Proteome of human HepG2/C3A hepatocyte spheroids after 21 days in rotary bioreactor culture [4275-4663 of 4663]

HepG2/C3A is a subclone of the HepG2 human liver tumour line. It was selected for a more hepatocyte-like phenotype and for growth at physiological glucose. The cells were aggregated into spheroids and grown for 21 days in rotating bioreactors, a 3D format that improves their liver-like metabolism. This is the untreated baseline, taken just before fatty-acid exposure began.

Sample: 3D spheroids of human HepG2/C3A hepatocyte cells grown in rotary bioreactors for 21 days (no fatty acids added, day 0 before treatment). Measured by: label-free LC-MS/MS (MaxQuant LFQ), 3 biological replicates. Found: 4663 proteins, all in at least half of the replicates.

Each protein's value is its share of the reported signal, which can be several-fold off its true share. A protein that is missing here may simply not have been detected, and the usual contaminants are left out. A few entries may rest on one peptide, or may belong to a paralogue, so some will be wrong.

Symbol	Accession	Amount (ppm)	Seen in
GGA1	Q9UJY5	4.3	2/3
SELENOF	O60613	4.3	2/3
PATL1	Q86TB9	4.3	3/3
MTMR14	Q8NCE2	4.3	3/3
JUND	P17535	4.3	3/3
BNIP1	Q12981	4.3	2/3
NME6	O75414	4.3	3/3
PDRG1	Q9NUG6	4.3	2/3
EHMT1	Q9H9B1	4.3	2/3
NHSL1	Q5SYE7	4.2	3/3
UBE2H	P62256	4.2	3/3
LDHD	Q86WU2	4.2	3/3
POLD3	Q15054	4.2	3/3
MRPL33	O75394	4.2	2/3
GNG4	P50150	4.2	2/3
MAP4K5	Q9Y4K4	4.2	3/3
SERINC1	Q9NRX5	4.2	3/3
HS1BP3	Q53T59	4.2	3/3
GINS1	Q14691	4.2	2/3
ADGRL2	O95490	4.1	2/3
CCZ1	P86791	4.1	2/3
SIRT1	Q96EB6	4.1	3/3
ABHD16A	O95870	4.1	3/3
CDKN2A	P42771	4.1	3/3
ERGIC2	Q96RQ1	4.1	3/3
METTL16	Q86W50	4.1	3/3
SNIP1	Q8TAD8	4.1	2/3
UBXN8	O00124	4.1	3/3
CADM4	Q8NFZ8	4.1	2/3
VPS37A	Q8NEZ2	4.1	3/3
TMEM51	Q9NW97	4.1	3/3
CCNT1	O60563	4.1	3/3
NEK3	P51956	4.1	3/3
CETN3	O15182	4.1	3/3
PTGR1	Q14914	4.1	3/3
AKTIP	Q9H8T0	4	2/3
DUSP11	O75319	4	3/3
BLOC1S3	Q6QNY0	4	3/3
TMLHE	Q9NVH6	4	3/3
CKAP2	Q8WWK9	4	3/3
FBXL12	Q9NXK8	4	3/3
CYP4F12	Q9HCS2	4	3/3
INTS2	Q9H0H0	4	3/3
TSPAN9	O75954	4	2/3
CLIP2	Q9UDT6	4	3/3
ZNF318	Q5VUA4	4	3/3
RNF7	Q9UBF6	4	3/3
NUBPL	Q8TB37	4	3/3
ZBED1	O96006	4	3/3
KIF23	Q02241	4	3/3
METTL15	A6NJ78	4	3/3
SCML2	Q9UQR0	4	2/3
ARMC10	Q8N2F6	4	3/3
CHAF1A	Q13111	4	3/3
MASTL	Q96GX5	4	3/3
FAM83D	Q9H4H8	4	3/3
ID1	P41134	4	3/3
CHMP2B	Q9UQN3	3.9	2/3
MIER1	Q8N108	3.9	3/3
COMTD1	Q86VU5	3.9	2/3
PRPF38B	Q5VTL8	3.9	3/3
EED	O75530	3.9	2/3
CEBPA	P49715	3.8	3/3
SETD1A	O15047	3.8	3/3
TRABD	Q9H4I3	3.8	3/3
CNPY4	Q8N129	3.8	3/3
USP8	P40818	3.8	3/3
CIB1	Q99828	3.8	3/3
CHMP7	Q8WUX9	3.8	3/3
RRAGC	Q9HB90	3.8	2/3
CNOT6L	Q96LI5	3.8	3/3
RPP38	P78345	3.8	3/3
POLR2M	Q6EEV4	3.8	2/3
TMEM115	Q12893	3.8	3/3
USP40	Q9NVE5	3.8	3/3
PISD	Q9UG56	3.8	2/3
VPS11	Q9H270	3.8	3/3
ECD	O95905	3.7	3/3
CPT1A	P50416	3.7	2/3
DMAC2	Q9NW81	3.7	3/3
TRMT61B	Q9BVS5	3.7	2/3
FCHO2	Q0JRZ9	3.7	3/3
CEPT1	Q9Y6K0	3.7	2/3
MLF2	Q15773	3.7	3/3
CUX1	Q13948	3.7	3/3
TMEM177	Q53S58	3.7	3/3
GTF2H2C	Q6P1K8	3.7	3/3
USP36	Q9P275	3.7	3/3
MPP1	Q00013	3.7	3/3
PUSL1	Q8N0Z8	3.7	3/3
CCNL2	Q96S94	3.7	3/3
ZFYVE19	Q96K21	3.7	3/3
EPS8L3	Q8TE67	3.7	3/3
XPC	Q01831	3.7	3/3
LAMTOR4	Q0VGL1	3.6	2/3
WDR89	Q96FK6	3.6	3/3
PLPP6	Q8IY26	3.6	3/3
RBMX2	Q9Y388	3.6	3/3
SNX17	Q15036	3.6	3/3
PTPMT1	Q8WUK0	3.6	3/3
PDCD2	Q16342	3.6	3/3
FRG1	Q14331	3.6	2/3
STRIP1	Q5VSL9	3.6	2/3
MRTFB	Q9ULH7	3.6	3/3
BRD8	Q9H0E9	3.6	2/3
NRF1	Q16656	3.5	2/3
VRK3	Q8IV63	3.5	3/3
CPN1	P15169	3.5	3/3
INPP5A	Q14642	3.5	3/3
GTF2H4	Q92759	3.5	3/3
GEMIN6	Q8WXD5	3.5	2/3
CIAO2A	Q9H5X1	3.5	2/3
DQX1	Q8TE96	3.5	3/3
CYP4F11	Q9HBI6	3.5	2/3
APOL1	O14791	3.5	2/3
MFN1	Q8IWA4	3.5	3/3
GCA	P28676	3.5	3/3
SUN1	O94901	3.5	3/3
ENAH	Q8N8S7	3.5	2/3
TRAPPC11	Q7Z392	3.5	3/3
MCAM	P43121	3.5	2/3
TNFRSF10D	Q9UBN6	3.5	2/3
MEPCE	Q7L2J0	3.5	2/3
GTF2H3	Q13889	3.4	2/3
AVL9	Q8NBF6	3.4	2/3
PKP4	Q99569	3.4	3/3
FARP2	O94887	3.4	2/3
ENPP7	Q6UWV6	3.4	3/3
USP3	Q9Y6I4	3.4	3/3
INTS13	Q9NVM9	3.4	3/3
CDR2	Q01850	3.4	3/3
SLC23A2	Q9UGH3	3.4	3/3
MLLT1	Q03111	3.4	3/3
FAIM	Q9NVQ4	3.4	3/3
CARD9	Q9H257	3.4	2/3
MCM3AP	O60318	3.4	2/3
TOR1B	O14657	3.4	2/3
METTL9	Q9H1A3	3.4	2/3
CCDC88A	Q3V6T2	3.4	2/3
NOP53	Q9NZM5	3.4	2/3
METTL2B	Q6P1Q9	3.4	2/3
ARID2	Q68CP9	3.3	3/3
NEDD9	Q14511	3.3	2/3
DNAAF10	Q96MX6	3.3	2/3
PHF14	O94880	3.3	3/3
MED24	O75448	3.3	3/3
ZNF384	Q8TF68	3.3	2/3
SPPL2A	Q8TCT8	3.3	2/3
COMMD7	Q86VX2	3.3	3/3
MKLN1	Q9UL63	3.3	3/3
DOCK1	Q14185	3.3	3/3
GUF1	Q8N442	3.3	2/3
BEND3	Q5T5X7	3.3	3/3
FNBP4	Q8N3X1	3.3	3/3
GOLGA1	Q92805	3.3	3/3
GPALPP1	Q8IXQ4	3.3	2/3
FAM118B	Q9BPY3	3.2	3/3
HOOK2	Q96ED9	3.2	3/3
UIMC1	Q96RL1	3.2	2/3
POLR3K	Q9Y2Y1	3.2	2/3
UBR3	Q6ZT12	3.2	3/3
TIMM10B	Q9Y5J6	3.2	2/3
SMAD2	Q15796	3.2	2/3
ZDHHC20	Q5W0Z9	3.2	3/3
LPGAT1	Q92604	3.2	3/3
BICD2	Q8TD16	3.2	3/3
KYAT1	Q16773	3.2	2/3
RALGAPA1	Q6GYQ0	3.2	3/3
CACUL1	Q86Y37	3.2	3/3
DDX19B	Q9UMR2	3.2	2/3
TERF2	Q15554	3.2	2/3
FOXA2	Q9Y261	3.1	2/3
GIT2	Q14161	3.1	3/3
PCBD2	Q9H0N5	3.1	2/3
ERBB3	P21860	3.1	3/3
DPY19L1	Q2PZI1	3.1	3/3
ACYP2	P14621	3.1	2/3
CACTIN	Q8WUQ7	3.1	3/3
SGF29	Q96ES7	3.1	3/3
RNF5	Q99942	3.1	3/3
NUSAP1	Q9BXS6	3.1	3/3
TOP3A	Q13472	3.1	2/3
TRMT2A	Q8IZ69	3.1	3/3
TFAP4	Q01664	3.1	3/3
SPEN	Q96T58	3	2/3
PCLAF	Q15004	3	2/3
ANKZF1	Q9H8Y5	3	3/3
NSMCE4A	Q9NXX6	3	2/3
SUMF1	Q8NBK3	3	3/3
ACTR5	Q9H9F9	3	3/3
BCAP29	Q9UHQ4	3	3/3
IAH1	Q2TAA2	3	2/3
RALBP1	Q15311	3	2/3
DPH1	Q9BZG8	3	2/3
TUBA4A	P68366	3	2/3
RFX1	P22670	2.9	2/3
PLXND1	Q9Y4D7	2.9	3/3
ADAM17	P78536	2.9	3/3
CEBPB	P17676	2.9	2/3
GRB7	Q14451	2.9	3/3
MGAT4A	Q9UM21	2.9	3/3
PMF1	Q6P1K2	2.9	2/3
STARD7	Q9NQZ5	2.9	2/3
C1GALT1C1	Q96EU7	2.9	3/3
TGFBR2	P37173	2.9	2/3
ASAP3	Q8TDY4	2.9	2/3
SMAD5	Q99717	2.9	2/3
ASCC2	Q9H1I8	2.8	2/3
WBP4	O75554	2.8	2/3
MED16	Q9Y2X0	2.8	3/3
ALKBH2	Q6NS38	2.8	2/3
ORM1	P02763	2.8	2/3
XXYLT1	Q8NBI6	2.8	3/3
PPIP5K2	O43314	2.8	2/3
RABGEF1	Q9UJ41	2.8	2/3
MATN3	O15232	2.8	2/3
NR2F2	P24468	2.8	3/3
SLC39A5	Q6ZMH5	2.8	2/3
CDCA5	Q96FF9	2.8	2/3
USE1	Q9NZ43	2.7	2/3
SLC7A6	Q92536	2.7	3/3
PDSS2	Q86YH6	2.7	3/3
MTA3	Q9BTC8	2.7	3/3
TRIM26	Q12899	2.7	3/3
PTCD1	O75127	2.7	3/3
CYP4F2	P78329	2.7	3/3
CC2D1A	Q6P1N0	2.7	3/3
HYCC1	Q9BYI3	2.7	3/3
USP16	Q9Y5T5	2.7	2/3
HECTD1	Q9ULT8	2.6	3/3
MEN1	O00255	2.6	2/3
RETREG2	Q8NC44	2.6	2/3
VPS13A	Q96RL7	2.6	2/3
ARAF	P10398	2.6	2/3
PRKAR1B	P31321	2.6	3/3
CMTM7	Q96FZ5	2.6	3/3
SUGCT	Q9HAC7	2.6	3/3
GEMIN8	Q9NWZ8	2.6	3/3
DPH2	Q9BQC3	2.6	2/3
TMEM237	Q96Q45	2.6	3/3
MANBA	O00462	2.5	2/3
HERPUD1	Q15011	2.5	2/3
TAF3	Q5VWG9	2.5	3/3
PNPLA4	P41247	2.5	3/3
STEEP1	Q9H5V9	2.5	2/3
SOAT2	O75908	2.5	2/3
EAPP	Q56P03	2.5	2/3
CASTOR2	A6NHX0	2.5	3/3
VAMP7	P51809	2.5	3/3
ANKMY2	Q8IV38	2.5	2/3
LIME1	Q9H400	2.5	2/3
RBM7	Q9Y580	2.5	2/3
EEF1AKMT1	Q8WVE0	2.5	2/3
MED10	Q9BTT4	2.5	2/3
KDM5C	P41229	2.5	2/3
FDX2	Q6P4F2	2.5	3/3
GDAP1	Q8TB36	2.4	2/3
TMUB2	Q71RG4	2.4	2/3
DTNBP1	Q96EV8	2.4	2/3
SSH3	Q8TE77	2.4	3/3
EXD2	Q9NVH0	2.4	2/3
ACAD8	Q9UKU7	2.4	2/3
AGAP3	Q96P47	2.4	3/3
FAM118A	Q9NWS6	2.4	3/3
PDZD11	Q5EBL8	2.4	2/3
RSPRY1	Q96DX4	2.4	2/3
SLC6A8	P48029	2.4	2/3
MAP3K4	Q9Y6R4	2.4	3/3
MORC3	Q14149	2.4	2/3
ELOVL1	Q9BW60	2.4	2/3
APPL2	Q8NEU8	2.3	2/3
SPHK1	Q9NYA1	2.3	3/3
SRR	Q9GZT4	2.3	3/3
MED6	O75586	2.3	2/3
PRC1	O43663	2.3	2/3
PCK1	P35558	2.3	3/3
NOPCHAP1	Q8N5I9	2.3	3/3
TOMM40L	Q969M1	2.3	2/3
INPP5F	Q9Y2H2	2.3	2/3
PIK3C3	Q8NEB9	2.3	2/3
MAU2	Q9Y6X3	2.2	2/3
TIMM17A	Q99595	2.2	3/3
KATNB1	Q9BVA0	2.2	2/3
GPATCH1	Q9BRR8	2.2	3/3
YTHDC2	Q9H6S0	2.2	2/3
RMC1	Q96DM3	2.2	2/3
ERAP2	Q6P179	2.2	3/3
MTHFR	P42898	2.2	2/3
SLC25A19	Q9HC21	2.2	2/3
FHIT	P49789	2.2	2/3
PPOX	P50336	2.2	3/3
TBC1D10B	Q4KMP7	2.2	2/3
DAB2	P98082	2.2	3/3
LENG8	Q96PV6	2.2	2/3
STC2	O76061	2.2	3/3
SMIM12	Q96EX1	2.2	2/3
CA13	Q8N1Q1	2.1	2/3
PRKACB	P22694	2.1	3/3
MYORG	Q6NSJ0	2.1	2/3
NDE1	Q9NXR1	2.1	2/3
TMEM59	Q9BXS4	2.1	2/3
NFIL3	Q16649	2.1	2/3
TFDP1	Q14186	2.1	3/3
TOR2A	Q5JU69	2.1	2/3
AGAP1	Q9UPQ3	2.1	2/3
NR2C2AP	Q86WQ0	2.1	2/3
SLC4A2	P04920	2.1	3/3
GPAT4	Q86UL3	2.1	2/3
GSTCD	Q8NEC7	2.1	2/3
CDC42EP4	Q9H3Q1	2.1	2/3
PTRH1	Q86Y79	2.1	2/3
UBAP1	Q9NZ09	2.1	3/3
OTUD6B	Q8N6M0	2.1	2/3
SFXN5	Q8TD22	2	2/3
SLC26A1	Q9H2B4	2	2/3
TCF20	Q9UGU0	2	2/3
RELL1	Q8IUW5	2	2/3
UBP1	Q9NZI7	2	2/3
SIAE	Q9HAT2	1.9	2/3
NAA38	Q9BRA0	1.9	2/3
XPO6	Q96QU8	1.9	3/3
STX2	P32856	1.9	3/3
ANKRD40	Q6AI12	1.9	2/3
PASK	Q96RG2	1.9	3/3
NGEF	Q8N5V2	1.9	2/3
ZDHHC5	Q9C0B5	1.9	2/3
WDCP	Q9H6R7	1.9	2/3
RARS2	Q5T160	1.9	3/3
NAA40	Q86UY6	1.9	2/3
NAF1	Q96HR8	1.9	3/3
ATG13	O75143	1.9	3/3
TSKU	Q8WUA8	1.9	2/3
IFRD1	O00458	1.9	2/3
DNAJB14	Q8TBM8	1.9	2/3
MIDEAS	Q6PJG2	1.8	3/3
TSC2	P49815	1.8	2/3
ADO	Q96SZ5	1.8	2/3
ERP27	Q96DN0	1.8	2/3
UBTD2	Q8WUN7	1.8	2/3
PHRF1	Q9P1Y6	1.8	2/3
CC2D1B	Q5T0F9	1.8	2/3
SUDS3	Q9H7L9	1.8	2/3
PAFAH2	Q99487	1.8	2/3
KIF3A	Q9Y496	1.8	3/3
MRPL51	Q4U2R6	1.7	2/3
ZNF281	Q9Y2X9	1.7	2/3
ITM2C	Q9NQX7	1.7	2/3
SMYD3	Q9H7B4	1.7	2/3
SLC46A1	Q96NT5	1.7	2/3
RAD1	O60671	1.7	2/3
GSTM2	P28161	1.6	2/3
RAD51C	O43502	1.6	3/3
C1orf226	A1L170	1.6	3/3
HMGXB4	Q9UGU5	1.6	2/3
SHOC2	Q9UQ13	1.6	2/3
GAN	Q9H2C0	1.6	2/3
STEAP1	Q9UHE8	1.6	2/3
CLCN6	P51797	1.5	3/3
ABHD5	Q8WTS1	1.5	2/3
SLC2A4	P14672	1.5	3/3
ELP4	Q96EB1	1.5	2/3
POP5	Q969H6	1.4	2/3
MED1	Q15648	1.4	2/3
KIF1C	O43896	1.4	2/3
LMCD1	Q9NZU5	1.4	2/3
MVB12B	Q9H7P6	1.4	2/3
AHCYL2	Q96HN2	1.4	2/3
RPP14	O95059	1.4	2/3
NCOA6	Q14686	1.4	3/3
TRAPPC1	Q9Y5R8	1.4	2/3
SHCBP1	Q8NEM2	1.4	3/3
TAF8	Q7Z7C8	1.3	2/3
BOK	Q9UMX3	1.3	2/3
CDC20	Q12834	1.3	3/3
RNF25	Q96BH1	1.3	2/3
L2HGDH	Q9H9P8	1.2	2/3
SNX30	Q5VWJ9	1.2	2/3
SLC7A11	Q9UPY5	1.2	2/3
TARS3	A2RTX5	1.2	3/3
MYO1A	Q9UBC5	1.1	2/3
CRADD	P78560	1	2/3
RPUSD3	Q6P087	0.94	2/3
TAT	P17735	0.91	3/3
TRMT5	Q32P41	0.91	2/3
POGLUT2	Q6UW63	0.89	2/3
EEF1AKMT4	P0DPD7	0.81	2/3
ADSS1	Q8N142	0.67	2/3
SRCAP	Q6ZRS2	0.63	2/3
NAT1	P18440	0.4	2/3